# Proteome of Pseudomonas putida KT2440 isoprenol strain with CRISPRi of PP_0812 and PP_0813 versus control

Pseudomonas putida KT2440 was engineered to produce isoprenol, a five-carbon alcohol used as a precursor for an aviation fuel blendstock. CRISPR interference uses a nuclease-dead Cas9 guided by RNA to block transcription of chosen genes. In this strain the guides target PP_0812 and PP_0813, which lie in the cyo operon encoding the cytochrome bo3 ubiquinol oxidase of the respiratory chain. Whole-cell proteins were compared with those of a control strain.

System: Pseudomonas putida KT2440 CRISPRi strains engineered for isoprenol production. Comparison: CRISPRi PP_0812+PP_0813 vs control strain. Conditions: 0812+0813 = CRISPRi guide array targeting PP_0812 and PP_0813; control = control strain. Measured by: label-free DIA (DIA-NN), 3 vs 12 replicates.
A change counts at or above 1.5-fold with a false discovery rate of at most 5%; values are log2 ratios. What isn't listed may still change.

Of 1716 proteins compared, 79 were higher and 155 lower in “0812+0813” than in “control”.

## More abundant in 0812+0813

| gene name | protein name | log2 ratio | same direction in |
| --- | --- | --- | --- |
| pntAA | proton-translocating NAD(P)(+) transhydrogenase | +5.5 | 3/3 |
| pntB | NAD(P) transhydrogenase subunit beta | +3.7 | 3/3 |
| PP_5483 | DUF4145 domain-containing protein | +3.1 | 3/3 |
| PP_3775 | Sarcosine oxidase | +2.5 | 3/3 |
| PP_0619 | Branched-chain amino acid ABC transporter, periplasmic amino acid-binding protein | +2.4 | 3/3 |
| PP_4554 | Activator of Hsp90 ATPase homologue 1-like C-terminal domain-containing protein | +2.2 | 3/3 |
| PP_0180 | Cytochrome c family protein | +2.1 | 2/2 |
| phnW | 2-aminoethylphosphonate--pyruvate transaminase | +2.0 | 3/3 |
| ccoO-I | Cytochrome c oxidase subunit, cbb3-type | +1.9 | 3/3 |
| PP_4488 | DUF2790 domain-containing protein | +1.8 | 3/3 |
| livF-II | High-affinity branched-chain amino acid transport ATP-binding protein | +1.8 | 3/3 |
| PP_4555 | YCII-related domain-containing protein | +1.6 | 3/3 |
| PP_5651 | Uncharacterized protein | +1.5 | 3/3 |
| PP_4594 | Cystathionine gamma-synthase | +1.5 | 3/3 |
| PP_2794 | Oxidoreductase, short chain dehydrogenase/reductase family | +1.5 | 3/3 |
| dapF | Diaminopimelate epimerase | +1.5 | 3/3 |
| PP_2380 | Transporter | +1.5 | 3/3 |
| phnX | Phosphonoacetaldehyde hydrolase | +1.4 | 3/3 |
| proC | Pyrroline-5-carboxylate reductase | +1.4 | 3/3 |
| cc | Cytochrome c4 | +1.3 | 2/2 |
| cioA | Ubiquinol oxidase subunit I, cyanide insensitive | +1.3 | 3/3 |
| PP_2793 | Acyl-CoA dehydrogenase family protein | +1.3 | 3/3 |
| PP_2792 | DUF6285 domain-containing protein | +1.3 | 3/3 |
| PP_0765 | Adhesin | +1.2 | 3/3 |
| ptxB | Phosphonate transport system-binding protein | +1.1 | 3/3 |
| oprG | Outer membrane protein OprG | +1.1 | 3/3 |
| PP_4867 | Branched-chain amino acid ABC transporter, periplasmic amino acid-binding protein (BraC-like) | +1.1 | 3/3 |
| ydcS | Polyamine ABC transporter, periplasmic polyamine-binding protein | +1.1 | 3/3 |
| cadA-II | Cadmium translocating P-type ATPase | +1.1 | 3/3 |
| PP_2791 | Aminoglycoside phosphotransferase | +1.0 | 3/3 |
| braF | High-affinity branched-chain amino acid transport ATP-binding protein BraF | +1.0 | 3/3 |
| PP_3316 | Chaperone-associated ATPase | +1.0 | 3/3 |
| PP_4115 | Uncharacterized protein | +1.0 | 3/3 |
| gtsA | Mannose/glucose ABC transporter, glucose-binding periplasmic protein | +1.0 | 3/3 |
| PP_1901 | UPF0434 protein PP_1901 | +1.0 | 3/3 |
| eutC | Ethanolamine ammonia-lyase small subunit | +1.0 | 3/3 |
| adk | Adenylate kinase | +0.9 | 3/3 |
| PP_4448 | Helicase HerA central domain-containing protein | +0.9 | 3/3 |
| PP_0412 | Polyamine ABC transporter, periplasmic polyamine-binding protein | +0.9 | 3/3 |
| PP_0913 | Imelysin-like domain-containing protein | +0.9 | 3/3 |
| petC | Ubiquinol--cytochrome c reductase, cytochrome c1 | +0.8 | 3/3 |
| PP_0766 | DUF1329 domain-containing protein | +0.8 | 3/3 |
| regA | Photosynthetic apparatus regulatory protein RegA | +0.8 | 3/3 |
| cbcX | Choline / betaine / carnitine ABC transporter-substrate binding protein | +0.8 | 3/3 |
| artJ | L-arginine ABC transporter-periplasmic binding subunit | +0.8 | 3/3 |
| metQ | Methionine ABC transporter, periplasmic binding protein | +0.8 | 3/3 |
| mcpQ | Methyl-accepting chemotaxis protein McpQ | +0.8 | 3/3 |
| sbp-I | Sulfate ABC transporter | +0.8 | 3/3 |
| atpC | ATP synthase epsilon chain | +0.8 | 3/3 |
| yhdW | Amino-acid ABC transporter-binding protein YhdW | +0.8 | 3/3 |
| ubiK | Ubiquinone biosynthesis accessory factor UbiK | +0.8 | 3/3 |
| sad-I | NAD+-dependent succinate semialdehyde dehydrogenase | +0.8 | 3/3 |
| urtA | Urea ABC transporter, periplasmic protein | +0.7 | 3/3 |
| PP_3135 | Glycosyl transferase | +0.7 | 3/3 |
| PP_0512 | Lipoprotein | +0.7 | 3/3 |
| apt | Adenine phosphoribosyltransferase | +0.7 | 3/3 |
| tolC | Agglutination protein | +0.7 | 3/3 |
| atpH | ATP synthase subunit delta | +0.7 | 3/3 |
| PP_0591 | Adenine deaminase | +0.7 | 3/3 |
| atpF | ATP synthase subunit b | +0.7 | 3/3 |
| oprB-I | Carbohydrate-selective porin | +0.7 | 3/3 |
| oprD | Basic-amino-acid specific porin OprD | +0.7 | 3/3 |
| PP_0925 | Acyl-CoA dehydrogenase | +0.7 | 3/3 |
| petA | Ubiquinol-cytochrome c reductase iron-sulfur subunit | +0.7 | 3/3 |
| atpA | ATP synthase subunit alpha | +0.7 | 3/3 |
| gltI | Glutamate / aspartate ABC transporter-periplasmic binding protein | +0.7 | 3/3 |
| metK | S-adenosylmethionine synthase | +0.6 | 3/3 |
| pucM | 5-hydroxyisourate hydrolase | +0.6 | 3/3 |
| fdoG | Formate dehydrogenase-O major subunit | +0.6 | 3/3 |
| PP_3705 | GAF domain-containing protein | +0.6 | 3/3 |
| PP_3496 | Endoribonuclease L-PSP | +0.6 | 3/3 |
| spuD | Spermidine/putrescine ABC transporter-periplasmic subunit | +0.6 | 3/3 |
| atpG | ATP synthase gamma chain | +0.6 | 3/3 |
| PP_0759 | Peptidase M48 domain-containing protein | +0.6 | 3/3 |
| PP_3547 | NAD(P)-binding oxidoreductase with NAD(P)-binding Rossmann-fold domain | +0.6 | 3/3 |

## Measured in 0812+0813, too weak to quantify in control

| symbol | protein name | replicates detected |
| --- | --- | --- |
| syrB | Syringomycin biosynthesis enzyme 2 | 3/3 |
| PP_2379 | Cytochrome oxidase biogenesis protein | 3/3 |
| PP_3787 | Beta-ketoacyl-[acyl-carrier-protein] synthase III N-terminal domain-containing protein | 3/3 |
| dppA-I | Dipeptide ABC transporter-periplasmic binding protein | 3/3 |

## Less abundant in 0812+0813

| gene name | protein name | log2 ratio | same direction in |
| --- | --- | --- | --- |
| emrA | Multidrug efflux transport system-membrane fusion protein | -3.7 | 2/2 |
| PP_2663 | GfdT protein | -3.7 | 3/3 |
| cyoA | Ubiquinol oxidase subunit 2 | -3.7 | 3/3 |
| gcvP1 | Glycine dehydrogenase (decarboxylating) 1 | -3.3 | 3/3 |
| PP_1389 | Oxaloacetate decarboxylase | -2.8 | 3/3 |
| ureA | Urease subunit gamma | -2.5 | 3/3 |
| aldB-II | Aldehyde dehydrogenase | -2.5 | 3/3 |
| PP_4856 | Bacterioferritin | -2.2 | 3/3 |
| pqqB | Coenzyme PQQ synthesis protein B | -2.2 | 3/3 |
| pqqE | PqqA peptide cyclase | -2.1 | 3/3 |
| mgtE | Magnesium transporter MgtE | -2.1 | 2/2 |
| PP_3091 | ImcF-like family protein | -2.1 | 3/3 |
| pcaR | Transcription regulatory protein (Pca regulon) | -2.1 | 3/3 |
| PP_2182 | ProQ/FinO domain-containing protein | -2.0 | 2/2 |
| nrdB | Ribonucleoside-diphosphate reductase subunit beta | -2.0 | 3/3 |
| PP_1026 | Peptidase, M23/M37 family | -2.0 | 3/3 |
| recQ | ATP-dependent DNA helicase RecQ | -1.9 | 2/2 |
| PP_1686 | Glutathione peroxidase | -1.9 | 3/3 |
| PP_1122 | OmpA family protein | -1.8 | 3/3 |
| PP_2678 | Hydrolase | -1.8 | 2/2 |
| mlaD | Phospholipid ABC transporter binding protein | -1.8 | 3/3 |
| ribE | Riboflavin synthase | -1.8 | 2/2 |
| PP_2140 | PasA protein | -1.8 | 3/3 |
| PP_1980 | Acyl-CoA thioesterase | -1.7 | 3/3 |
| PP_1821 | Glutathione S-transferase family protein | -1.7 | 3/3 |
| PP_0375 | Prolyl oligopeptidase family protein | -1.6 | 3/3 |
| deaD | ATP-dependent RNA helicase DeaD | -1.6 | 3/3 |
| dinG | ATP-dependent DNA helicase DinG | -1.6 | 2/2 |
| yjdM | Alkylphosphonate utilization protein | -1.6 | 3/3 |
| PP_3100 | Type VI secretion protein | -1.6 | 3/3 |
| pedE | Quinoprotein alcohol dehydrogenase PedE | -1.6 | 3/3 |
| fliI | Flagellum-specific ATP synthase | -1.5 | 2/2 |
| PP_2052 | Bifunctional enzyme: sugar-phosphatase/mannitol-1-phosphate 5-dehydrogenase | -1.5 | 3/3 |
| glpK | Glycerol kinase | -1.5 | 3/3 |
| PP_2053 | DUF3144 domain-containing protein | -1.4 | 3/3 |
| sucC | Succinate--CoA ligase [ADP-forming] subunit beta | -1.4 | 3/3 |
| PP_2016 | DUF2797 domain-containing protein | -1.4 | 3/3 |
| folA | Dihydrofolate reductase | -1.4 | 3/3 |
| rbfA | Ribosome-binding factor A | -1.4 | 3/3 |
| aceA | Isocitrate lyase | -1.4 | 3/3 |
| PP_0914 | GGDEF domain protein | -1.4 | 3/3 |
| PP_1209 | Cold-shock protein | -1.3 | 3/3 |
| puuD | Uricase/urate oxidase | -1.3 | 3/3 |
| ribD | Riboflavin biosynthesis protein RibD | -1.3 | 3/3 |
| pqqC | Pyrroloquinoline-quinone synthase | -1.3 | 3/3 |
| PP_2165 | Response regulator | -1.3 | 3/3 |
| lipA | Lipoyl synthase | -1.3 | 3/3 |
| PP_3106 | Gp5/Type VI secretion system Vgr protein OB-fold domain-containing protein | -1.3 | 3/3 |
| sucD | Succinate--CoA ligase | -1.3 | 3/3 |
| apaH | Bis(5'-nucleosyl)-tetraphosphatase, symmetrical | -1.3 | 3/3 |
| cobI | Precorrin-2 C(20)-methyltransferase | -1.2 | 2/2 |
| trmJ | tRNA (cytidine/uridine-2'-O-)-methyltransferase TrmJ | -1.2 | 3/3 |
| kguE | Epimerase | -1.2 | 3/3 |
| puuE | Allantoinase | -1.2 | 3/3 |
| xenB | Xenobiotic reductase B | -1.2 | 2/2 |
| iscU | Iron-sulfur cluster assembly scaffold protein IscU | -1.2 | 3/3 |
| ftsX | Cell division protein FtsX | -1.2 | 3/3 |
| PP_4552 | MaoC-like domain-containing protein | -1.2 | 3/3 |
| PP_3806 | Hydrolase, isochorismatase family | -1.2 | 3/3 |
| PP_3415 | Transcriptional regulator, LacI family | -1.2 | 3/3 |
| astA-II | Arginine N-succinyltransferase, subunit alpha | -1.2 | 3/3 |
| iscA | Iron-binding protein IscA | -1.1 | 2/2 |
| PP_1398 | Flavin reductase like domain-containing protein | -1.1 | 3/3 |
| PP_1190 | DUF1456 family protein | -1.1 | 3/3 |
| rlmJ | Ribosomal RNA large subunit methyltransferase J | -1.1 | 3/3 |
| erpA | Iron-sulfur cluster insertion protein ErpA | -1.1 | 3/3 |
| capB | Cold shock protein CapB | -1.1 | 3/3 |
| PP_2356 | histidine kinase | -1.1 | 3/3 |
| rpsR | Small ribosomal subunit protein bS18 | -1.1 | 3/3 |
| PP_1078 | ABC transporter, ATP-binding protein | -1.1 | 3/3 |
| PP_1113 | cysteine synthase | -1.1 | 3/3 |
| PP_0596 | Omega-amino acid--pyruvate aminotransferase | -1.1 | 3/3 |
| cadA-III | Cadmium translocating P-type ATPase | -1.1 | 3/3 |
| dnaA | Chromosomal replication initiator protein DnaA | -1.1 | 3/3 |
| fruK | Phosphofructokinase | -1.1 | 3/3 |
| PP_4911 | ABC-type transport auxiliary lipoprotein component domain-containing protein | -1.0 | 2/2 |
| PP_4515 | Transcriptional regulator, MarR family | -1.0 | 3/3 |
| mutL | DNA mismatch repair protein MutL | -1.0 | 3/3 |
| PP_1795 | Uncharacterized protein | -1.0 | 3/3 |
| rpmA | Large ribosomal subunit protein bL27 | -1.0 | 3/3 |
| PP_1134 | FAD-dependent protein C-terminal domain-containing protein | -1.0 | 3/3 |
| queA | S-adenosylmethionine:tRNA ribosyltransferase-isomerase | -1.0 | 3/3 |
| thiI | tRNA sulfurtransferase | -1.0 | 3/3 |
| yejA | Microcin C transporter-periplasmic binding protein | -1.0 | 3/3 |
| PP_2128 | CheV-like chemotaxis protein | -1.0 | 3/3 |
| yhgF | Transcriptional accessory protein | -1.0 | 3/3 |
| mlaF | Phospholipid ABC transporter ATP-binding subunit | -1.0 | 3/3 |
| ptxS | HTH-type transcriptional regulator PtxS | -0.9 | 3/3 |
| PP_3186 | Aminopyrimidine aminohydrolase | -0.9 | 3/3 |
| ppiC-II | Peptidyl-prolyl cis-trans isomerase C (Rotamase C) | -0.9 | 3/3 |
| PP_2666 | Rhodanese domain-containing protein | -0.9 | 2/2 |
| algB | Alginate biosynthesis transcriptional regulatory protein AlgB | -0.9 | 3/3 |
| phoU | Phosphate-specific transport system accessory protein PhoU | -0.9 | 3/3 |
| prpC | Citrate synthase | -0.9 | 3/3 |
| trpD | Anthranilate phosphoribosyltransferase | -0.9 | 3/3 |
| algC | Phosphomannomutase/phosphoglucomutase | -0.9 | 3/3 |
| PP_2364 | Peptidase M14 carboxypeptidase A domain-containing protein | -0.9 | 3/3 |
| bktB | Beta-ketothiolase BktB | -0.9 | 3/3 |
| mfd | Transcription-repair-coupling factor | -0.9 | 3/3 |
| nth | Endonuclease III | -0.9 | 3/3 |
| clpV | Protein ClpV1 | -0.9 | 3/3 |
| betT-III | Choline/carnitine/betaine transporter BetTC | -0.8 | 3/3 |
| nuoH | NADH-quinone oxidoreductase subunit H | -0.8 | 3/3 |
| ydiJ | D-2-hydroxyglutarate dehydrogenase | -0.8 | 3/3 |
| fruB | phosphoenolpyruvate--protein phosphotransferase | -0.8 | 3/3 |
| lon-II | Lon protease | -0.8 | 3/3 |
| PP_0017 | Transcriptional regulator | -0.8 | 3/3 |
| clpA | ATP-dependent serine protease | -0.8 | 3/3 |
| PP_4583 | Peptidase | -0.8 | 3/3 |
| ycfJ | Regulator of flagellation | -0.8 | 3/3 |
| PP_2827 | Alcohol dehydrogenase, zinc-containing | -0.8 | 3/3 |
| PP_4017 | JmjC domain-containing protein | -0.8 | 3/3 |
| ribA | GTP cyclohydrolase-2 | -0.8 | 3/3 |
| ptxD | Phosphonate dehydrogenase | -0.8 | 3/3 |
| thiC | Phosphomethylpyrimidine synthase | -0.8 | 3/3 |
| PP_1291 | PhoH family protein | -0.8 | 3/3 |
| gyrB | DNA gyrase subunit B | -0.7 | 3/3 |
| rhlE | ATP-dependent RNA helicase RhlE | -0.7 | 3/3 |
| rpsS | Small ribosomal subunit protein uS19 | -0.7 | 3/3 |
| uvrD | DNA 3'-5' helicase | -0.7 | 3/3 |
| rsmG | Ribosomal RNA small subunit methyltransferase G | -0.7 | 3/3 |
| PP_2550 | Probable transcriptional regulatory protein PP_2550 | -0.7 | 3/3 |
| ttgA | Probable efflux pump periplasmic linker TtgA | -0.7 | 3/3 |
| ilvI | Acetolactate synthase | -0.7 | 3/3 |
| spuC-II | Polyamine:pyruvate transaminase | -0.7 | 3/3 |
| sucA | oxoglutarate dehydrogenase (succinyl-transferring) | -0.7 | 3/3 |
| PP_2257 | Aerotaxis receptor | -0.7 | 3/3 |
| ybiT | ATP-binding component of a transport system | -0.7 | 3/3 |
| rluB | Pseudouridine synthase | -0.7 | 3/3 |
| PP_0870 | Glycine betaine/carnitine/choline ABC transporter, periplasmic binding protein | -0.7 | 3/3 |
| rpsI | Small ribosomal subunit protein uS9 | -0.7 | 3/3 |
| dfp | Coenzyme A biosynthesis bifunctional protein CoaBC | -0.7 | 3/3 |
| hpd | 4-hydroxyphenylpyruvate dioxygenase | -0.7 | 3/3 |
| ttgC | Probable efflux pump outer membrane protein TtgC | -0.6 | 3/3 |
| PP_4950 | Metalloprotease TldD/E C-terminal domain-containing protein | -0.6 | 3/3 |
| mutS | DNA mismatch repair protein MutS | -0.6 | 3/3 |
| PP_2233 | Hydrolase, isochorismatase family | -0.6 | 3/3 |
| parC | DNA topoisomerase 4 subunit A | -0.6 | 3/3 |
| sucB | Dihydrolipoyllysine-residue succinyltransferase component of 2-oxoglutarate dehydrogenase complex | -0.6 | 3/3 |
| rpmF | Large ribosomal subunit protein bL32 | -0.6 | 3/3 |
| kguK | 2-ketogluconokinase | -0.6 | 3/3 |
| uvrB | UvrABC system protein B | -0.6 | 3/3 |
| guaD | Guanine deaminase | -0.6 | 3/3 |

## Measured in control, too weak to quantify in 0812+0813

| gene | protein name | replicates detected |
| --- | --- | --- |
| cyoB | Cytochrome bo(3) ubiquinol oxidase subunit 1 | 12/12 |
| PP_1399 | Heme utilization protein | 12/12 |
| PP_2662 | Porin domain-containing protein | 11/12 |
| PP_2668 | ABC efflux transporter, ATP-binding protein | 12/12 |
| PP_5488 | Uncharacterized protein | 12/12 |
| agmR | Glycerol metabolism activator | 11/12 |
| lolB | Outer-membrane lipoprotein LolB | 10/12 |
| PP_4018 | Acetyltransferase, GNAT family | 11/12 |
| PP_2232 | XRE family transcriptional regulator | 10/12 |
| bolA | DNA-binding transcriptional dual regulator | 10/12 |
| glnQ | Glutamine transport ATP-binding protein GlnQ | 12/12 |
| rsmJ | Ribosomal RNA small subunit methyltransferase J | 12/12 |

CyoA is strongly reduced and CyoB was not detected in the knockdown. This fits a loss of the bo3 oxidase. The cbb3-type oxidase subunit CcoO-I, the cyanide-insensitive oxidase CioA and cytochrome c proteins rise, along with the membrane transhydrogenase PntAA/PntB, which suggests the cell shifts to other terminal oxidases and rebalances NAD(P)H.